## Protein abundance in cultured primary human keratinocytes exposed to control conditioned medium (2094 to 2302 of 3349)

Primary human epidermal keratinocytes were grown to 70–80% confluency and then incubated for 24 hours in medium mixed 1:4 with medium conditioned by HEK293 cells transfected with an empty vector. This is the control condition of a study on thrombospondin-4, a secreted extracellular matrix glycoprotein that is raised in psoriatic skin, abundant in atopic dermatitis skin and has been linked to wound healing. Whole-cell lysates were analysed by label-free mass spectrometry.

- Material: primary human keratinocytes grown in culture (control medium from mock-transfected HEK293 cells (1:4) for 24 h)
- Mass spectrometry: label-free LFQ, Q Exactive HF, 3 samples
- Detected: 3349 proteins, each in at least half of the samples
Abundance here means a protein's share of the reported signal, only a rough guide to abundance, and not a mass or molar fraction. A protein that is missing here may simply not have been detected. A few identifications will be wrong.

| gene | description | amount (ppm) |
| --- | --- | --- |
| EXOC7 | Exocyst complex component 7 | 57 |
| PHF5A | PHD finger-like domain-containing protein 5A | 57 |
| HSPBP1 | Hsp70-binding protein 1 | 57 |
| GYS1 | Glycogen [starch] synthase, muscle | 57 |
| SDF2 | Stromal cell-derived factor 2 | 57 |
| RMDN1 | Regulator of microtubule dynamics protein 1 | 57 |
| RANBP3 | Ran-binding protein 3 | 57 |
| UBE2H | Ubiquitin-conjugating enzyme E2 H | 57 |
| ABHD11 | sn-1-specific diacylglycerol lipase ABHD11 | 57 |
| PDIA5 | Protein disulfide-isomerase A5 | 57 |
| TP63 | Tumor protein 63 | 57 |
| SEPHS1 | Selenide, water dikinase 1 | 57 |
| TOMM7 | Mitochondrial import receptor subunit TOM7 homolog | 57 |
| TXLNA | Alpha-taxilin | 56 |
| SNAP29 | Synaptosomal-associated protein 29 | 56 |
| MGAT1 | Alpha-1,3-mannosyl-glycoprotein 2-beta-N-acetylglucosaminyltransferase | 56 |
| DLGAP4 | Disks large-associated protein 4 | 56 |
| PEX11B | Peroxisomal membrane protein 11B | 56 |
| NT5C2 | Cytosolic purine 5'-nucleotidase | 56 |
| TGOLN2 | Trans-Golgi network integral membrane protein 2 | 56 |
| COG1 | Conserved oligomeric Golgi complex subunit 1 | 56 |
| RAB9A | Ras-related protein Rab-9A | 56 |
| RALB | Ras-related protein Ral-B | 56 |
| OVCA2 | Esterase OVCA2 | 56 |
| PRPF40A | Pre-mRNA-processing factor 40 homolog A | 56 |
| PTCD3 | Small ribosomal subunit protein mS39 | 56 |
| SLFN5 | Schlafen family member 5 | 56 |
| ATAD1 | Outer mitochondrial transmembrane helix translocase | 56 |
| RASA1 | Ras GTPase-activating protein 1 | 56 |
| GTF2I | General transcription factor II-I | 55 |
| ATP6V1C1 | V-type proton ATPase subunit C 1 | 55 |
| BYSL | Bystin | 55 |
| HEXA | Beta-hexosaminidase subunit alpha | 55 |
| EIF4E2 | Eukaryotic translation initiation factor 4E type 2 | 55 |
| ADPGK | ADP-dependent glucokinase | 55 |
| DNPEP | Aspartyl aminopeptidase | 55 |
| NUP214 | Nuclear pore complex protein Nup214 | 55 |
| COASY | Bifunctional coenzyme A synthase | 55 |
| SSRP1 | FACT complex subunit SSRP1 | 55 |
| MRRF | Ribosome-recycling factor, mitochondrial | 55 |
| NDUFA2 | NADH dehydrogenase [ubiquinone] 1 alpha subcomplex subunit 2 | 55 |
| TBL1XR1 | F-box-like/WD repeat-containing protein TBL1XR1 | 55 |
| GPX4 | Phospholipid hydroperoxide glutathione peroxidase GPX4 | 55 |
| NOMO1 | BOS complex subunit NOMO1 | 55 |
| VPS37B | Vacuolar protein sorting-associated protein 37B | 55 |
| BPNT2 | Golgi-resident adenosine 3',5'-bisphosphate 3'-phosphatase | 55 |
| CRIP2 | Cysteine-rich protein 2 | 54 |
| PLS1 | Plastin-1 | 54 |
| MMAB | Corrinoid adenosyltransferase MMAB | 54 |
| ASAP2 | Arf-GAP with SH3 domain, ANK repeat and PH domain-containing protein 2 | 54 |
| PKP2 | Plakophilin-2 | 54 |
| SUN2 | SUN domain-containing protein 2 | 54 |
| FAM91A1 | Protein FAM91A1 | 54 |
| ADAM9 | Disintegrin and metalloproteinase domain-containing protein 9 | 54 |
| ELP1 | Elongator complex protein 1 | 54 |
| RAB13 | Ras-related protein Rab-13 | 54 |
| MRTO4 | mRNA turnover protein 4 homolog | 54 |
| DYNLT3 | Dynein light chain Tctex-type 3 | 54 |
| PDCD4 | Programmed cell death protein 4 | 54 |
| KPNA2 | Importin subunit alpha-1 | 54 |
| EXOC5 | Exocyst complex component 5 | 54 |
| IVD | Isovaleryl-CoA dehydrogenase, mitochondrial | 54 |
| CST3 | Cystatin-C | 54 |
| PCBD1 | Pterin-4-alpha-carbinolamine dehydratase | 54 |
| MYBBP1A | Myb-binding protein 1A | 54 |
| ZW10 | Centromere/kinetochore protein zw10 homolog | 54 |
| OPTN | Optineurin | 54 |
| TAP2 | Antigen peptide transporter 2 | 54 |
| COG4 | Conserved oligomeric Golgi complex subunit 4 | 54 |
| TIMM8B | Mitochondrial import inner membrane translocase subunit Tim8 B | 54 |
| SUPT16H | FACT complex subunit SPT16 | 54 |
| EML4 | Echinoderm microtubule-associated protein-like 4 | 53 |
| CAMK2D | Calcium/calmodulin-dependent protein kinase type II subunit delta | 53 |
| SCPEP1 | Retinoid-inducible serine carboxypeptidase | 53 |
| HCCS | Holocytochrome c-type synthase | 53 |
| TBC1D9B | TBC1 domain family member 9B | 53 |
| SEPTIN10 | Septin-10 | 53 |
| ITPK1 | Inositol-tetrakisphosphate 1-kinase | 53 |
| PUDP | Pseudouridine-5'-phosphatase | 53 |
| NRAS | GTPase NRas | 53 |
| CCDC40 | Coiled-coil domain-containing protein 40 | 53 |
| IL1RAP | Interleukin-1 receptor accessory protein | 53 |
| SH3PXD2B | SH3 and PX domain-containing protein 2B | 53 |
| FADD | FAS-associated death domain protein | 53 |
| ALCAM | CD166 antigen | 53 |
| MSMO1 | Methylsterol monooxygenase 1 | 53 |
| DIS3 | Exosome complex exonuclease RRP44 | 53 |
| CIAO1 | Probable cytosolic iron-sulfur protein assembly protein CIAO1 | 52 |
| NELFB | Negative elongation factor B | 52 |
| UBE3C | Ubiquitin-protein ligase E3C | 52 |
| EXOSC6 | Exosome complex component MTR3 | 52 |
| GLTP | Glycolipid transfer protein | 52 |
| TNPO3 | Transportin-3 | 52 |
| SYVN1 | E3 ubiquitin-protein ligase synoviolin | 52 |
| EXOSC2 | Exosome complex component RRP4 | 52 |
| DRG2 | Developmentally-regulated GTP-binding protein 2 | 52 |
| ADPRS | ADP-ribosylhydrolase ARH3 | 52 |
| GTPBP4 | GTP-binding protein 4 | 52 |
| STK10 | Serine/threonine-protein kinase 10 | 52 |
| AACS | Acetoacetyl-CoA synthetase | 52 |
| GBF1 | Golgi-specific brefeldin A-resistance guanine nucleotide exchange factor 1 | 52 |
| MRPL45 | Large ribosomal subunit protein mL45 | 52 |
| EXOC4 | Exocyst complex component 4 | 52 |
| HDGFL2 | Hepatoma-derived growth factor-related protein 2 | 52 |
| TEX264 | Testis-expressed protein 264 | 52 |
| MRPL53 | Large ribosomal subunit protein mL53 | 52 |
| PPP2R1B | Serine/threonine-protein phosphatase 2A 65 kDa regulatory subunit A beta isoform | 52 |
| GABARAPL2 | Gamma-aminobutyric acid receptor-associated protein-like 2 | 52 |
| PDE12 | 2',5'-phosphodiesterase 12 | 52 |
| GLB1 | Beta-galactosidase | 52 |
| PRPF6 | Pre-mRNA-processing factor 6 | 52 |
| ZRANB2 | Zinc finger Ran-binding domain-containing protein 2 | 52 |
| LMBRD1 | Lysosomal cobalamin transport escort protein LMBD1 | 52 |
| SEMA4B | Semaphorin-4B | 52 |
| STAM2 | Signal transducing adapter molecule 2 | 52 |
| EIF2B2 | Translation initiation factor eIF2B subunit beta | 52 |
| PML | Protein PML | 52 |
| ANO10 | Anoctamin-10 | 52 |
| EMC6 | ER membrane protein complex subunit 6 | 52 |
| NIT1 | Deaminated glutathione amidase | 52 |
| SF3B4 | Splicing factor 3B subunit 4 | 52 |
| RSL1D1 | Ribosomal L1 domain-containing protein 1 | 52 |
| PPT1 | Palmitoyl-protein thioesterase 1 | 52 |
| KTI12 | Protein KTI12 homolog | 52 |
| GYG1 | Glycogenin-1 | 52 |
| TOP1 | DNA topoisomerase 1 | 51 |
| BCL10 | B-cell lymphoma/leukemia 10 | 51 |
| EHBP1 | EH domain-binding protein 1 | 51 |
| NDUFA12 | NADH dehydrogenase [ubiquinone] 1 alpha subcomplex subunit 12 | 51 |
| MCCC2 | Methylcrotonoyl-CoA carboxylase beta chain, mitochondrial | 51 |
| LRRC8A | Volume-regulated anion channel subunit LRRC8A | 51 |
| ARMC10 | Armadillo repeat-containing protein 10 | 51 |
| PWP2 | Periodic tryptophan protein 2 homolog | 51 |
| SNX5 | Sorting nexin-5 | 51 |
| MRPS30 | Large ribosomal subunit protein mL65 | 51 |
| BCL2L13 | Bcl-2-like protein 13 | 51 |
| GSR | Glutathione reductase, mitochondrial | 51 |
| EMC3 | ER membrane protein complex subunit 3 | 51 |
| RAB25 | Ras-related protein Rab-25 | 51 |
| P3H1 | Prolyl 3-hydroxylase 1 | 51 |
| SCRN2 | Secernin-2 | 51 |
| PLCB3 | 1-phosphatidylinositol 4,5-bisphosphate phosphodiesterase beta-3 | 51 |
| ELMOD2 | ELMO domain-containing protein 2 | 51 |
| RLIG1 | RNA ligase 1 | 51 |
| CUL4A | Cullin-4A | 51 |
| PPFIBP1 | Liprin-beta-1 | 51 |
| LEMD3 | Inner nuclear membrane protein Man1 | 51 |
| SLC38A1 | Sodium-coupled neutral amino acid symporter 1 | 51 |
| PELP1 | Proline-, glutamic acid- and leucine-rich protein 1 | 51 |
| PES1 | Pescadillo homolog | 51 |
| SRP19 | Signal recognition particle 19 kDa protein | 51 |
| TJP1 | Tight junction protein 1 | 51 |
| HAT1 | Histone acetyltransferase type B catalytic subunit | 51 |
| OTOF | Otoferlin | 50 |
| CMC2 | COX assembly mitochondrial protein 2 homolog | 50 |
| EI24 | Etoposide-induced protein 2.4 homolog | 50 |
| PTK2 | Focal adhesion kinase 1 | 50 |
| IGFBP7 | Insulin-like growth factor-binding protein 7 | 50 |
| CASP4 | Caspase-4 | 50 |
| MYD88 | Myeloid differentiation primary response protein MyD88 | 50 |
| MAN2A1 | Alpha-mannosidase 2 | 50 |
| GOLIM4 | Golgi integral membrane protein 4 | 50 |
| LACTB | Serine beta-lactamase-like protein LACTB, mitochondrial | 50 |
| SLC33A1 | Acetyl-coenzyme A transporter 1 | 50 |
| FKBP14 | Peptidyl-prolyl cis-trans isomerase FKBP14 | 50 |
| FAR1 | Fatty acyl-CoA reductase 1 | 50 |
| DDX42 | ATP-dependent RNA helicase DDX42 | 50 |
| ATP13A1 | Endoplasmic reticulum transmembrane helix translocase | 50 |
| RABGGTB | Geranylgeranyl transferase type-2 subunit beta | 50 |
| B4GALT1 | Beta-1,4-galactosyltransferase 1 | 50 |
| PGP | Glycerol-3-phosphate phosphatase | 50 |
| JAGN1 | Protein jagunal homolog 1 | 50 |
| ILKAP | Integrin-linked kinase-associated serine/threonine phosphatase 2C | 50 |
| ARPP19 | cAMP-regulated phosphoprotein 19 | 50 |
| SPART | Spartin | 50 |
| RAB4A | Ras-related protein Rab-4A | 50 |
| HMBS | Porphobilinogen deaminase | 49 |
| DGUOK | Deoxyguanosine kinase, mitochondrial | 49 |
| PPM1F | Protein phosphatase 1F | 49 |
| DNAAF5 | Dynein axonemal assembly factor 5 | 49 |
| TIMM17B | Mitochondrial import inner membrane translocase subunit Tim17-B | 49 |
| ENY2 | Transcription and mRNA export factor ENY2 | 49 |
| GNG10/DNAJC25 | Guanine nucleotide-binding protein G(I)/G(S)/G(O) subunit gamma-10 | 49 |
| NUP37 | Nucleoporin Nup37 | 49 |
| DNAJC9 | DnaJ homolog subfamily C member 9 | 49 |
| LSM3 | U6 snRNA-associated Sm-like protein LSm3 | 49 |
| GNAI1 | Guanine nucleotide-binding protein G(i) subunit alpha-1 | 49 |
| HEBP1 | Heme-binding protein 1 | 49 |
| STX4 | Syntaxin-4 | 49 |
| SKIC3 | Superkiller complex protein 3 | 49 |
| GPKOW | G-patch domain and KOW motifs-containing protein | 49 |
| ARHGEF7 | Rho guanine nucleotide exchange factor 7 | 49 |
| AATF | Protein AATF | 49 |
| WDR82 | WD repeat-containing protein 82 | 48 |
| CTTNBP2NL | CTTNBP2 N-terminal-like protein | 48 |
| TRMT10C | tRNA methyltransferase 10 homolog C | 48 |
| WDR75 | WD repeat-containing protein 75 | 48 |
| STXBP2 | Syntaxin-binding protein 2 | 48 |
| ADI1 | Acireductone dioxygenase | 48 |
| CORO1A | Coronin-1A | 48 |
| RDH14 | Retinol dehydrogenase 14 | 48 |
| MRPS25 | Small ribosomal subunit protein mS25 | 48 |
| ISOC1 | Isochorismatase domain-containing protein 1 | 48 |
| TXNRD2 | Thioredoxin reductase 2, mitochondrial | 48 |
| DCXR | L-xylulose reductase | 48 |
| COMMD8 | COMM domain-containing protein 8 | 48 |
| PIN4 | Peptidyl-prolyl cis-trans isomerase NIMA-interacting 4 | 48 |
| NCBP2 | Nuclear cap-binding protein subunit 2 | 48 |
| HCFC1 | Host cell factor 1 | 47 |